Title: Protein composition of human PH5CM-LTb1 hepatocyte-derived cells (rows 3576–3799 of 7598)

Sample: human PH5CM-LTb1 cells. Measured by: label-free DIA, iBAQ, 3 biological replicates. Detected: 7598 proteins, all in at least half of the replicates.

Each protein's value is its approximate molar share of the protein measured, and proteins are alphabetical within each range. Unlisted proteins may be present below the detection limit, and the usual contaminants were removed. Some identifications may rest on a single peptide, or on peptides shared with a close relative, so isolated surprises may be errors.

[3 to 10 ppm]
symbol	name
ACY1	Aminoacylase-1
AGFG2	Arf-GAP domain and FG repeat-containing protein 2
AGO2	Protein argonaute-2
AJUBA	LIM domain-containing protein ajuba
AP3D1	AP-3 complex subunit delta-1
APPL1	DCC-interacting protein 13-alpha
ARFGAP3	ADP-ribosylation factor GTPase-activating protein 3
ARL6IP6	ADP-ribosylation factor-like protein 6-interacting protein 6
ATAD3B	ATPase family AAA domain-containing protein 3B
ATF1	Cyclic AMP-dependent transcription factor ATF-1
ATG101	Autophagy-related protein 101
ATXN3	Ataxin-3
AUH	Methylglutaconyl-CoA hydratase, mitochondrial
BBS1	BBSome complex member BBS1
BCKDHA	2-oxoisovalerate dehydrogenase subunit alpha, mitochondrial
BIRC5	Baculoviral IAP repeat-containing protein 5
BRD3	Bromodomain-containing protein 3
CAMK2G	Calcium/calmodulin-dependent protein kinase type II subunit gamma
CBR4	3-oxoacyl-[acyl-carrier-protein] reductase
CBX8	Chromobox protein homolog 8
CCDC137	Coiled-coil domain-containing protein 137
CCDC166	Coiled-coil domain-containing protein 166
CENPH	Centromere protein H
CENPU	Centromere protein U
CEP41	Centrosomal protein of 41 kDa
CHAF1A	Chromatin assembly factor 1 subunit A
CHST14	Carbohydrate sulfotransferase 14
CIP2A	Protein CIP2A
CISD1	CDGSH iron-sulfur domain-containing protein 1
CLEC3B	Tetranectin
CLU	Clusterin
COG4	Conserved oligomeric Golgi complex subunit 4
CTSL	Procathepsin L
CYTH3	Cytohesin-3
DECR2	Peroxisomal 2,4-dienoyl-CoA reductase [(3E)-enoyl-CoA-producing]
DHX29	ATP-dependent RNA helicase DHX29
DHX37	Probable ATP-dependent RNA helicase DHX37
DIP2B	Disco-interacting protein 2 homolog B
DNPH1	5-hydroxymethyl-dUMP N-hydrolase
DNTTIP1	Deoxynucleotidyltransferase terminal-interacting protein 1
EED	Polycomb protein EED
EGLN1	Egl nine homolog 1
ERBIN	Erbin
ERCC6	Chimeric ERCC6-PGBD3 protein
ESF1	ESF1 homolog
ESS2	Splicing factor ESS-2 homolog
ETFDH	Electron transfer flavoprotein-ubiquinone oxidoreductase, mitochondrial
ETS1	Protein C-ets-1
EXOC2	Exocyst complex component 2
FAM53C	Protein FAM53C
FAM83D	Protein FAM83D
FAM91A1	Protein FAM91A1
FBLN7	Fibulin-7
FBXO7	F-box only protein 7
FCF1	rRNA-processing protein FCF1 homolog
FDFT1	Squalene synthase
FDX1	Adrenodoxin, mitochondrial
FDX2	Ferredoxin-2, mitochondrial
FKBP15	FK506-binding protein 15
FKBP1B	Peptidyl-prolyl cis-trans isomerase FKBP1B
FLAD1	FAD synthase
FNBP4	Formin-binding protein 4
GAP43	Neuromodulin
GHDC	GH3 domain-containing protein
GIT1	ARF GTPase-activating protein GIT1
GLT8D1	Glycosyltransferase 8 domain-containing protein 1
GLYR1	Cytokine-like nuclear factor N-PAC
GOLGA5	Golgin subfamily A member 5
GOLIM4	Golgi integral membrane protein 4
GOLPH3L	Golgi phosphoprotein 3-like
GPD1L	Glycerol-3-phosphate dehydrogenase 1-like protein
GPRC5A	Retinoic acid-induced protein 3
GRK2	Beta-adrenergic receptor kinase 1
GTF2H2	General transcription factor IIH subunit 2
GTF3C2	General transcription factor 3C polypeptide 2
GTPBP1	GTP-binding protein 1
HAUS8	HAUS augmin-like complex subunit 8
HMG20A	High mobility group protein 20A
HNRNPLL	Heterogeneous nuclear ribonucleoprotein L-like
IFITM3	Interferon-induced transmembrane protein 3
IFT25	Intraflagellar transport protein 25 homolog
INO80C	INO80 complex subunit C
JUNB	Transcription factor JunB
KCMF1	E3 ubiquitin-protein ligase KCMF1
KCTD12	BTB/POZ domain-containing protein KCTD12
KIF20A	Kinesin-like protein KIF20A
KIFC3	Kinesin-like protein KIFC3
KIRREL1	Kin of IRRE-like protein 1
KMT2E	Inactive histone-lysine N-methyltransferase 2E
L2HGDH	L-2-hydroxyglutarate dehydrogenase, mitochondrial
L3HYPDH	Trans-3-hydroxy-L-proline dehydratase
LGMN	Legumain
LLGL1	Lethal(2) giant larvae protein homolog 1
LRRC8E	Volume-regulated anion channel subunit LRRC8E
LSR	Lipolysis-stimulated lipoprotein receptor
LYSMD2	LysM and putative peptidoglycan-binding domain-containing protein 2
MAK16	Protein MAK16 homolog
MAPK9	Mitogen-activated protein kinase 9
MCCC1	Methylcrotonoyl-CoA carboxylase subunit alpha, mitochondrial
MET	Hepatocyte growth factor receptor
MFF	Mitochondrial fission factor
MIA3	Transport and Golgi organization protein 1 homolog
MNAT1	CDK-activating kinase assembly factor MAT1
MPHOSPH8	M-phase phosphoprotein 8
MPV17L2	Mpv17-like protein 2
MRPL27	Large ribosomal subunit protein bL27m
MRTFA	Myocardin-related transcription factor A
MRTFB	Myocardin-related transcription factor B
MTCL2	Microtubule cross-linking factor 2
MYD88	Myeloid differentiation primary response protein MyD88
MYO1A	Unconventional myosin-Ia
NAA35	N-alpha-acetyltransferase 35, NatC auxiliary subunit
NCKAP1	Nck-associated protein 1
NKAP	NF-kappa-B-activating protein
NOPCHAP1	NOP protein chaperone 1
NSMCE3	Non-structural maintenance of chromosomes element 3 homolog
NUB1	NEDD8 ultimate buster 1
OAS3	2'-5'-oligoadenylate synthase 3
OCRL	Inositol polyphosphate 5-phosphatase OCRL
ORC2	Origin recognition complex subunit 2
PACS1	Phosphofurin acidic cluster sorting protein 1
PARD3	Partitioning defective 3 homolog
PCCA	Propionyl-CoA carboxylase alpha chain, mitochondrial
PCID2	PCI domain-containing protein 2
PDF	Peptide deformylase, mitochondrial
PDRG1	p53 and DNA damage-regulated protein 1
PEX19	Peroxisomal biogenesis factor 19
PFN3	Profilin-3
PGK2	Phosphoglycerate kinase 2
PHF23	PHD finger protein 23
PHLDB1	Pleckstrin homology-like domain family B member 1
PIMREG	Protein PIMREG
PLEKHF2	Pleckstrin homology domain-containing family F member 2
PMF1	Polyamine-modulated factor 1
POLR1B	DNA-directed RNA polymerase I subunit RPA2
POLR3G	DNA-directed RNA polymerase III subunit RPC7
POM121C	Nuclear envelope pore membrane protein POM 121C
PPP1R10	Serine/threonine-protein phosphatase 1 regulatory subunit 10
PRKCI	Protein kinase C iota type
PRUNE1	Exopolyphosphatase PRUNE1
PSMG4	Proteasome assembly chaperone 4
PTAR1	Protein prenyltransferase alpha subunit repeat-containing protein 1
PTGIS	Prostacyclin synthase
PTPN12	Tyrosine-protein phosphatase non-receptor type 12
PTPN23	Tyrosine-protein phosphatase non-receptor type 23
RAB29	Ras-related protein Rab-7L1
RABEP1	Rab GTPase-binding effector protein 1
RAD1	Cell cycle checkpoint protein RAD1
RAF1	RAF proto-oncogene serine/threonine-protein kinase
RASSF7	Ras association domain-containing protein 7
RBM19	Probable RNA-binding protein 19
RBM5	RNA-binding protein 5
RCOR1	REST corepressor 1
RCOR3	REST corepressor 3
RDH13	Retinol dehydrogenase 13
RDH14	Retinol dehydrogenase 14
REEP4	Receptor expression-enhancing protein 4
RIPK1	Receptor-interacting serine/threonine-protein kinase 1
RIPOR1	Rho family-interacting cell polarization regulator 1
ROCK1	Rho-associated protein kinase 1
RPP14	Ribonuclease P protein subunit p14
RPUSD2	Pseudouridylate synthase RPUSD2
RRAGC	Ras-related GTP-binding protein C
RRN3	RNA polymerase I-specific transcription initiation factor RRN3
RTN4IP1	NAD(P)H oxidoreductase RTN4IP1, mitochondrial
SCAF8	SR-related and CTD-associated factor 8
SDC2	Syndecan-2
SEPTIN6	Septin-6
SERPINB9	Serpin B9
SERPINF1	Pigment epithelium-derived factor
SIL1	Nucleotide exchange factor SIL1
SIRPA	Tyrosine-protein phosphatase non-receptor type substrate 1
SLC25A32	Solute carrier family 25 member 32
SLC30A7	Zinc transporter 7
SLC35E1	Solute carrier family 35 member E1
SMARCD2	SWI/SNF-related matrix-associated actin-dependent regulator of chromatin subfamily D member 2
SPAG1	Sperm-associated antigen 1
SPTLC2	Serine palmitoyltransferase 2
SRPK2	SRSF protein kinase 2
SRR	Serine racemase
STARD7	StAR-related lipid transfer protein 7, mitochondrial
STRBP	Spermatid perinuclear RNA-binding protein
STXBP1	Syntaxin-binding protein 1
SUMO3	Small ubiquitin-related modifier 3
TAF7	Transcription initiation factor TFIID subunit 7
TARBP2	RISC-loading complex subunit TARBP2
TCEAL3	Transcription elongation factor A protein-like 3
TEX30	Testis-expressed protein 30
THOC2	THO complex subunit 2
TIMM8A	Mitochondrial import inner membrane translocase subunit Tim8 A
TJAP1	Tight junction-associated protein 1
TLE1	Transducin-like enhancer protein 1
TMED2	Transmembrane emp24 domain-containing protein 2
TMEM50A	Transmembrane protein 50A
TNPO3	Transportin-3
TOP2B	DNA topoisomerase 2-beta
TRIM26	Tripartite motif-containing protein 26
TRIQK	Triple QxxK/R motif-containing protein
TSPYL1	Testis-specific Y-encoded-like protein 1
UBE2E1	Ubiquitin-conjugating enzyme E2 E1
UBE2O	(E3-independent) E2 ubiquitin-conjugating enzyme
UBE2Q1	Ubiquitin-conjugating enzyme E2 Q1
UBE3C	Ubiquitin-protein ligase E3C
UBQLN4	Ubiquilin-4
UFL1	E3 UFM1-protein ligase 1
UQCC3	Ubiquinol-cytochrome-c reductase complex assembly factor 3
URI1	Unconventional prefoldin RPB5 interactor 1
USE1	Vesicle transport protein USE1
USP47	Ubiquitin carboxyl-terminal hydrolase 47
UXT	Protein UXT
VMA12	Vacuolar ATPase assembly protein VMA12
VPS72	Vacuolar protein sorting-associated protein 72 homolog
VWA8	von Willebrand factor A domain-containing protein 8
WAC	WW domain-containing adapter protein with coiled-coil
WASHC3	WASH complex subunit 3
WDR3	WD repeat-containing protein 3
WDR43	WD repeat-containing protein 43
WIPI2	WD repeat domain phosphoinositide-interacting protein 2
YIPF3	Protein YIPF3
YTHDC1	YTH domain-containing protein 1
ZCCHC10	Zinc finger CCHC domain-containing protein 10
ZFYVE16	Zinc finger FYVE domain-containing protein 16
ZNF148	Zinc finger protein 148
ZNF830	Zinc finger protein 830